**Drosophila melanogaster Mpcp2 – Phosphate carrier protein, mitochondrial**

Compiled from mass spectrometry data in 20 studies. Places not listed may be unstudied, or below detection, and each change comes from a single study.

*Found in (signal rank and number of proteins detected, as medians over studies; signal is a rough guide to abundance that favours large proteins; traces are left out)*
head | no. 44 of 5300 (3 studies, 5 to 81)
whole body | no. 130 of 4300 (2 studies, 130 to 140)
prepupa | no. 200 of 6900 (1 study)
midgut | no. 93 of 1400 (3 studies, 72 to 140)
larva | no. 190 of 5100 (2 studies, 100 to 290)
male accessory gland | no. 140 of 1500 (1 study)
S2 cells (Drosophila melanogaster with Cricket paralysis virus) | no. 51 of 150 (1 study)
embryo | no. 170 of 1600 (1 study)
female reproductive tract | no. 170 of 1700 (1 study)
testis | no. 430 of 5700 (1 study)
flight muscle | no. 320 of 2200 (1 study)
trachea | no. 190 of 700 (1 study)
S2R+ cells | no. 760 of 4200 (1 study)

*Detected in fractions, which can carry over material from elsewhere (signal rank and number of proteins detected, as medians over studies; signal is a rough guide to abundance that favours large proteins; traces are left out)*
Kc167 cells, nucleus | no. 5 of 3600 (1 study)
S2 cells, lipid droplets | no. 120 of 4100 (1 study)
brain, mitochondria | no. 250 of 2000 (1 study)

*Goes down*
indirect flight muscles of adult Drosophila melanogaster | salm knockdown vs wild type | 3.1-fold (n=2)
midguts of w1118 Drosophila melanogaster animals | 0 h RPF vs -4 h RPF | 1.6-fold (n=4)

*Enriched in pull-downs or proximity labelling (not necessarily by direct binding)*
NeutrAvidin pull-downs of biotinylated proteins from fat body of Drosophila melanogaster larvae 6 h after wing imaginal disc ablation | Golgi Mgat2-TurboID vs cytosolic V5-TurboID labeling | 2.8-fold (n=3)
NeutrAvidin pull-downs of biotinylated proteins from fat body of Drosophila melanogaster larvae 0 h after wing imaginal disc ablation | Golgi Mgat2-TurboID vs cytosolic V5-TurboID labeling | 2.1-fold (n=3)

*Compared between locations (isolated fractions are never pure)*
Drosophila melanogaster | jump muscle vs flight muscle | 1.7-fold higher (n=2)